== Metabolites annotated in tomato (Solanum lycopersicum) fruit endocarp by positive-mode LC-MS/MS ==

Tomato fruit endocarp, the inner layer of the fruit wall lining the seed cavities, was profiled by untargeted liquid chromatography–tandem mass spectrometry in positive ion mode. Fruit from plants inoculated with endophytes and from uninoculated plants are combined. Names come from spectral library matching.

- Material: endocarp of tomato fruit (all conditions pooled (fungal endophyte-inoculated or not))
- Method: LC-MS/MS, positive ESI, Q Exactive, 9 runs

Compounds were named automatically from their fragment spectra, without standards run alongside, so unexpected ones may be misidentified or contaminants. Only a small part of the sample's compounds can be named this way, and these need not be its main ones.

- Asp-Phe — identified in 8 of 9 runs
- Citric acid — identified in 8 of 9 runs
- Feruloyltyramine — identified in 8 of 9 runs
- N-Feruloyl-3-methoxytyramine — identified in 8 of 9 runs
- N6-Succinyladenosine — identified in 8 of 9 runs
- Pantothenic acid — identified in 8 of 9 runs
- Phosphocholine — identified in 8 of 9 runs
- Sinapic acid — identified in 8 of 9 runs
- Spermidine — identified in 8 of 9 runs
- Val-Tyr — identified in 8 of 9 runs
- Caffeoylputrescine — identified in 7 of 9 runs
- Feruloylputrescine — identified in 7 of 9 runs
- gamma-Glutamylglutamic acid — identified in 7 of 9 runs
- Tetrahydroharman-3-carboxylic acid — identified in 7 of 9 runs
- Guanine — identified in 6 of 9 runs
- Lumichrome — identified in 6 of 9 runs
- Valylproline — identified in 6 of 9 runs
- Feruloylagmatine — identified in 5 of 9 runs
- Glutamine — identified in 5 of 9 runs
- Glycerophosphocholine — identified in 5 of 9 runs
- N6-Threonylcarbamoyladenosine — identified in 5 of 9 runs
- Thr-Phe — identified in 5 of 9 runs
- Tyrosyl-proline — identified in 5 of 9 runs
- Uracil — identified in 5 of 9 runs
- AMP — identified in 4 of 9 runs
- Tryptophan — identified in 4 of 9 runs
- 5'-Deoxy-5'-(methylsulfinyl)adenosine — identified in 3 of 9 runs
- Jasmonic acid — identified in 3 of 9 runs
- Uric acid — identified in 3 of 9 runs
- Val-Glu — identified in 3 of 9 runs
- Methionine — identified in 2 of 9 runs
- Nicotinamide — identified in 2 of 9 runs
- Phenylalanyl-tryptophan — identified in 2 of 9 runs
- Pyridoxine — identified in 2 of 9 runs
- pyroGlu-Pro — identified in 2 of 9 runs
- Trp-Gly — identified in 2 of 9 runs

Phenolamides such as feruloyltyramine and N-feruloyl-3-methoxytyramine were identified in nearly every run, alongside sinapic acid. Several short dipeptides, including Val-Tyr, Asp-Phe and valylproline, point to ongoing protein turnover. Jasmonic acid, a defence hormone, was also annotated.